Aspm – Abnormal spindle-like microcephaly-associated protein homolog in Mus musculus

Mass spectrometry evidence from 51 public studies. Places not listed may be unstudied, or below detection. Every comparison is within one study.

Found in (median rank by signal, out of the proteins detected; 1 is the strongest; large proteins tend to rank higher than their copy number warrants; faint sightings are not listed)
  MII oocytes: #1000 of 5200 (2 studies, 880 to 1200)
  oocytes: #840 of 2800 (4 studies, 340 to 1400)
  late 1-cell embryo: #1200 of 5200 (2 studies, 1100 to 1400)
  late 2-cell embryo: #1400 of 5200 (2 studies, 1300 to 1400)
  full-grown oocytes: #1400 of 3800 (2 studies, 1200 to 1600)
  cortical GFP-negative cells: #1500 of 3900 (2 studies, 530 to 2400)
  lung adenocarcinoma cells: #2000 of 5500 (1 study)
  ML-1 cells: #2400 of 7000 (1 study)
  Th17 cells: #2500 of 6000 (1 study)
  spermatogonia: #3100 of 7300 (1 study)
  B16-F10 cells: #3200 of 7400 (1 study)
  skeletal muscle: #2300 of 3700 (1 study)
  heart: #2700 of 4400 (2 studies, 2400 to 3000)
  MH22a cells: #3300 of 6300 (1 study)
  spermatocytes: #3500 of 7000 (1 study)
  posterior presomitic mesoderm: #3800 of 7800 (1 study)
  somites: #3900 of 7800 (1 study)
  round spermatids: #3700 of 7000 (1 study)
  anterior presomitic mesoderm: #3900 of 7800 (1 study)
  Th2 cells: #3800 of 7200 (2 studies, 3300 to 4200)
  IMG microglial cells: #4100 of 8300 (1 study)
  iKras PDAC cells: #3200 of 5100 (1 study)
  NIH-3T3 cells: #3900 of 6800 (1 study)
  lymph node T cells: #4000 of 7000 (1 study)
  embryonic stem cells: #4000 of 6400 (5 studies, 1500 to 4300)
  striatum: #4500 of 7800 (1 study)
  embryonic fibroblasts: #4100 of 6600 (2 studies, 3700 to 4500)
  mini-oocytes: #4100 of 6000 (1 study)
  B cells: #4600 of 7500 (1 study)
  pluripotent stem cells: #4500 of 7000 (1 study)
  CD8+ T cells: #4700 of 7700 (1 study)
  blood progenitor cells: #5700 of 8300 (1 study)
  MIN6 cells: #5800 of 8300 (1 study)

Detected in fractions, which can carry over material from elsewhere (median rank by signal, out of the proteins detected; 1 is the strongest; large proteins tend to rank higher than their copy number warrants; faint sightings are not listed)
  dermal microvascular endothelial cells, extracellular vesicles: #880 of 3300 (1 study)

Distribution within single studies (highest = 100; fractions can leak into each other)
  MII oocytes 100, late 1-cell embryo 80, late 2-cell embryo 76, 8-cell embryo 73, down to blastocyst 30

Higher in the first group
  B cells purified from lymph nodes of adult C57BL/6 mice | anti-IgM (40 h) vs naive | quantified only in IgM (n=3)
  B cells purified from lymph nodes of adult C57BL/6 mice | anti-IgM + anti-CD40 (40 h) vs naive | quantified only in IgM + CD40 (n=3)
  B cells purified from lymph nodes of adult C57BL/6 mice | anti-IgM + anti-CD40 + IL-4 (40 h) vs naive | quantified only in IgM + CD40 + IL-4 (n=3)
  B cells purified from lymph nodes of adult C57BL/6 mice | anti-IgM + IL-4 (40 h) vs naive | quantified only in IgM + IL-4 (n=3)
  primary CD4+ T cells from mice transduced with a Foxk1 vector vs primary CD4+ T cells from mice transduced with an empty vector | FOXK1 overexpression vs empty vector, both activated with CD3/CD28 for 48 h | 1.6× (n=4)
  activated OT-1 CD8 T cells expanded in culture from mouse lymph nodes, fixed and sorted by cell cycle phase | S phase vs late G1 phase | 1.5× (n=3)
  activated OT-1 CD8 T cells expanded in culture from mouse lymph nodes, fixed and sorted by cell cycle phase | G2 and M phase vs late G1 phase | 2.4× (n=3)
  mouse embryonic stem cells (E14TG2a) differentiated towards epiblast-like cells | 24 h of epiblast-like cell induction vs untreated | 2.1× (n=4)
  mouse embryonic stem cells (E14TG2a) differentiated towards epiblast-like cells | 48 h of epiblast-like cell induction vs untreated | 2× (n=4)
  mouse embryonic stem cells (E14TG2a) differentiated towards epiblast-like cells | 72 h of epiblast-like cell induction vs untreated | 1.9× (n=4)
  kidney of C57BL/6J mice | 4 weeks vs 1 week of age | 2.2× (n=10)
  mouse MH22a hepatoma cells | tirapazamine-resistant subline (kept in 5 µM tirapazamine) vs parental line | 2× (n=3)
  mouse NIH3T3 fibroblasts, fixed and sorted by cell cycle phase | G2 and M phase vs G1 phase | quantified only in 3T3 G2M (n=4)
  oocytes isolated from mouse ovaries | postnatal day 10 vs day 5 | 2× (n=6)
  oocytes isolated from mouse ovaries | postnatal day 15 vs day 10 | 2.3× (n=6)
  sorted male germ cells from mouse testis | zygotene vs leptotene spermatocytes | 1.8× (n=3)
  murine T cells | hypoxia vs normoxia, wild type | 1.7× (n=4)

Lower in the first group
  whole aorta of Srf-floxed mice treated with tamoxifen | smooth muscle Srf knockout vs Cre-negative control | 2× (n=6)
  splenic CD23+ B cells from mice, purified and stimulated in vitro | TLR9 ligand added vs none, in Rock1 knockout B cells stimulated with anti-IgM and anti-CD40 | 1.3× (n=4)
  cytoplasmic fraction of bone marrow cells from INR leukemic mice co-cultured with bone marrow endothelial cells | Compound 27 Elovl1 inhibitor (5 days) vs vehicle | 1.6× (n=3)
  mouse CD8 T cells activated and expanded in culture for 8 days | SGC-0946 vs DMSO | 1.6× (n=4)
  epiblast-like cells differentiated for 48 h from mouse J1 embryonic stem cells vs naive mouse J1 embryonic stem cells cultured in 2i/LIF | epiblast-like cells (48 h differentiation) vs naive embryonic stem cells, both wild type | 2.7× (n=3)
  mouse EPP2 pancreatic cancer cells with doxycycline-induced Cas9 | Ctu1 knockout vs control, both DMSO | 1.5× (n=5)
  mouse EPP2 pancreatic cancer cells with doxycycline-induced Cas9 | Elp3 knockout vs control, both DMSO | 1.8× (n=5)
  mouse EPP2 pancreatic cancer cells with doxycycline-induced Cas9 | Ctu1 knockout vs control, both with 50 nM rapamycin | 1.9× (n=5)
  mouse EPP2 pancreatic cancer cells with doxycycline-induced Cas9 | Elp3 knockout vs control, both with 50 nM rapamycin | 2.2× (n=5); this study has 2 more such comparisons
  oocyte-like cells (mini-oocytes) induced in culture from mouse embryonic stem cells vs fully grown oocytes collected from ovaries of mice | 4F mini-oocytes (day 21) vs in vivo fully grown oocytes | 14× (n=3)
  oocyte-like cells (mini-oocytes) induced in culture from mouse embryonic stem cells vs fully grown oocytes collected from ovaries of mice | 8F mini-oocytes (day 21) vs in vivo fully grown oocytes | 9.4× (n=3)
  sorted male germ cells from mouse testis | round spermatids vs late diplotene spermatocytes | 2× (n=3)

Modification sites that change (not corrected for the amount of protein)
  S373 phosphorylation (Q8CJ27): Erk1-knockout, Erk2-null mouse embryonic stem cells expressing analogue-sensitive Erk2 Q103A and inducible cRAF-ErT2 | 4OHT induction of cRAF-ErT2 (2 h) vs non-induced, both with DMSO | 3× higher (n=3)
  S373 phosphorylation (Q8CJ27): Erk1-knockout, Erk2-null mouse embryonic stem cells expressing analogue-sensitive Erk2 Q103A and inducible cRAF-ErT2 | 1-NM-PP1 vs DMSO pretreatment, both with 4OHT induction | 2.1× lower (n=3)